Title: Os07g0581300 – Os07g0581300 protein, Oryza sativa

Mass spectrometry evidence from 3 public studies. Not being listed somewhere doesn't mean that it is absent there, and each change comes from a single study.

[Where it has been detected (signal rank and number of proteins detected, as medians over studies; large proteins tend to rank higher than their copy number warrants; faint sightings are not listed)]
leaf: #2600 of 8200 (2 studies, 2000 to 3200)
shoot (Oryza sativa with Rhizoctonia solani): #2400 of 4300 (1 study)
shoot: #2900 of 4300 (1 study)